# Neurospora crassa NCU02808 Nucleoporin NSP1-like C-terminal domain-containing protein

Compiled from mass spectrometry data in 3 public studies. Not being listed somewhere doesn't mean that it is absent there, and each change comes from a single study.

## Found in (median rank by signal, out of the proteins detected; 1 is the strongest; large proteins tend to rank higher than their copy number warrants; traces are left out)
* conidia | #1000 of 3600 (1 study)
* cultured cells | #1200 of 3200 (2 studies, 1100 to 1400)
* mycelium | #1400 of 3600 (1 study)